ROHU_019143 – Tropomyosin alpha-3 chain isoform X6 in Labeo rohita

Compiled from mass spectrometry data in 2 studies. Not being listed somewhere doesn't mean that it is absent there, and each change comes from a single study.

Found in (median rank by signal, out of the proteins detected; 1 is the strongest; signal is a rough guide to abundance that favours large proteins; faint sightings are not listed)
* intestine — #41 of 2000 (1 study)
* kidney — #88 of 820 (1 study)
* kidney (Labeo rohita with Edwardsiella tarda) — #92 of 660 (1 study)